## SPTB (Spectrin beta chain), Gallus gallus [A0A8V0ZJ21]

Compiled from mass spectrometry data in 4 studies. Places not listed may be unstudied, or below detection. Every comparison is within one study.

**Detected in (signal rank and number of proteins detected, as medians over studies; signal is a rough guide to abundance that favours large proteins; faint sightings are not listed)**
• breast muscle	no. 170 of 400 (1 study)
• skeletal muscle	no. 360 of 1000 (1 study)
• liver	no. 2500 of 5300 (1 study)
• brain	no. 3400 of 6300 (1 study)